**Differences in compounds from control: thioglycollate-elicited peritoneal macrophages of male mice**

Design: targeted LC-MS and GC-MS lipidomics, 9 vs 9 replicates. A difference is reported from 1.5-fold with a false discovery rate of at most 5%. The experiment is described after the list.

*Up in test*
Molecule	Fold change	Same direction in	q
15-Deoxy-delta-12,14-PGJ2	24×	9/9	2e-09
Zymosterol	15×	5/5	9e-05
24S-Hydroxycholesterol	15×	5/5	8e-07
PGJ2	5.7×	9/9	9e-05
24,25-Epoxycholesterol	4.5×	5/5	2e-05
Desmosterol	4.4×	5/5	3e-05
CE 14:0	3.9×	9/9	8e-07
Cer 18:0;O2/26:0	3.6×	8/9	0.04
PG 34:2	3.5×	8/8	1e-10
15-Deoxy-delta-12,14-PGD2	3.2×	9/9	0.01
Cholesterol	3.2×	9/9	8e-10
PG 40:8	3×	8/8	9e-11
EPA	3×	9/9	5e-07
PG 38:5	3×	8/8	8e-07
PG 40:7	3×	8/8	1e-10
Cer 18:0;O2/20:0	2.8×	9/9	0.004
CE 14:1	2.7×	9/9	4e-06
PG 36:1	2.6×	8/8	8e-07
7alpha-Hydroxycholesterol	2.6×	9/9	0.004
CE 16:0	2.4×	9/9	4e-06
Cer 18:0;O2/22:0	2.3×	9/9	0.001
27-Hydroxycholesterol	2.2×	9/9	0.002
PG 38:4	2.2×	8/8	8e-05
Lanosterol	2.1×	7/7	0.0001
Tricosanoic acid	2×	9/9	4e-06
25-Hydroxycholesterol	2×	9/9	0.004
gamma-Linolenic acid	1.9×	9/9	9e-05
alpha-Linolenic acid	1.8×	9/9	0.0001
PG 38:3	1.8×	8/8	0.0003
Behenic acid	1.8×	9/9	4e-06
Dihomo-gamma-linolenic acid	1.7×	9/9	6e-06
Linoleic acid	1.7×	9/9	6e-05
CE 16:1	1.7×	9/9	0.0003
FA 17:1	1.7×	9/9	0.002
Stearidonic acid	1.7×	7/9	0.02
CE 20:2	1.7×	9/9	3e-05
CE 18:0	1.7×	9/9	0.0006
Lignoceric acid	1.7×	9/9	6e-06
FA 24:1	1.7×	9/9	7e-06
Lauric acid	1.7×	8/9	0.008
Cerotic acid	1.7×	9/9	0.0003
PE O-32:0	1.7×	8/8	5e-07
CE 16:2	1.7×	9/9	0.004
Palmitoleic acid	1.6×	9/9	0.0001
PC 36:4	1.6×	8/8	2e-06
Pentadecanoic acid	1.6×	9/9	6e-05
DHA	1.6×	9/9	1e-05
PA 34:0	1.6×	8/8	1e-05
Cer 18:0;O2/18:0	1.6×	9/9	0.006
CE 18:2	1.6×	9/9	0.0006
PG 38:2	1.6×	8/8	0.002
Myristic acid	1.6×	9/9	7e-05
PE 38:6	1.6×	8/8	4e-06
Margaric acid	1.5×	9/9	5e-05
PG 36:3	1.5×	8/8	9e-06
Cer 18:1;O2/24:0	1.5×	9/9	0.0008
FA 22:2	1.5×	9/9	0.002
Cer 18:0;O2/24:1	1.5×	9/9	0.03
PE 38:4	1.5×	8/8	1e-05
CE 18:1	1.5×	9/9	0.007

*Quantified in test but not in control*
Name	Replicates detected
14(15)-EpETE	8/9

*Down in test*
Molecule	Fold change	Same direction in	q
15(S)-HETE	9.4×	8/8	9e-11
PGD2	5.6×	9/9	2e-06
PGE2	4.4×	9/9	8e-07
PI 38:1	3.5×	7/7	0.0006
5-HETE	3.1×	9/9	5e-07
TXB2	2.8×	9/9	0.0003
PC 36:2	2.7×	8/8	2e-09
8-HETE	2.5×	9/9	0.001
Coenzyme Q9	1.9×	9/9	0.0003
CL 72:5	1.6×	9/9	0.03
PS 40:2	1.6×	8/8	3e-05
PS 36:0	1.6×	8/8	0.0003
PS 38:0	1.6×	7/8	0.003

The comparison: Ldlr knockout vs wild type, both on high cholesterol/high fat diet. Male LDL receptor knockout and wild-type mice were both fed a Western diet (21% milk fat, 1.25% cholesterol) for twelve weeks. Thioglycollate-elicited peritoneal macrophages were then harvested and analysed immediately. In the knockout mice the combination of diet and genotype produces severe hypercholesterolemia and turns the macrophages into foam cells. Desmosterol, the final precursor in the Bloch pathway of cholesterol synthesis, activates LXR and suppresses SREBP-driven sterol synthesis.

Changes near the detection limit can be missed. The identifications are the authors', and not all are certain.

Sterol-pathway intermediates and oxysterols are higher in knockout cells, among them zymosterol, desmosterol, lanosterol, 24S-, 25- and 27-hydroxycholesterol and 24,25-epoxycholesterol, while free cholesterol rises about 3-fold. Several eicosanoids fall, including 15(S)-HETE, PGD2, PGE2, 5-HETE and TXB2. By contrast, the cyclopentenone prostaglandins 15-deoxy-delta-12,14-PGJ2 and PGJ2 are strongly higher.